Plasma lipids of normoglycemic non-obese diabetic (NOD) mice by negative-mode lipidomics

Plasma was collected from 36-week-old non-obese diabetic (NOD) mice that had not developed diabetes, judged by blood glucose after a 4-hour fast at sacrifice. NOD mice are a standard model of spontaneous autoimmune type 1 diabetes. Complex lipids were measured by reversed-phase liquid chromatography with negative-mode electrospray time-of-flight mass spectrometry, which favours anionic phospholipids and free fatty acids.

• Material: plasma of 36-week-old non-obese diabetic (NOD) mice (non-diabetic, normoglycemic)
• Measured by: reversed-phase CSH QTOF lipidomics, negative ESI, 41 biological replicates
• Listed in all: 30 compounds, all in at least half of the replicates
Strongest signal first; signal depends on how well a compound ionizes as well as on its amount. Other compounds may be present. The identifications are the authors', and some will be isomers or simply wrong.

PC 34:2; PI 38:4; PC 36:4; PC 38:6; PC 38:4; LPC 16:0; PC 40:6; LPC 18:2; SM 34:1;O2; PC 38:5; PI 36:4; SM 42:2;O2.
PI 36:2; LPC 18:1; PI 38:5; PE 38:6; PC 35:2; PI 34:2; FA 18:2; Cer 42:2;O2; FA 18:1; PE 36:4; PE P-38:6; PS 42:8.
PI 40:6; PE 40:4; SM 34:2;O2; PC 40:8; PE P-36:4; PE 34:2.

Phosphatidylcholines and phosphatidylinositols lead, with PI 38:4 prominent because inositol phospholipids ionize strongly in negative mode. Sphingomyelins, phosphatidylethanolamines, including plasmalogens, and free linoleic and oleic acids are also detected.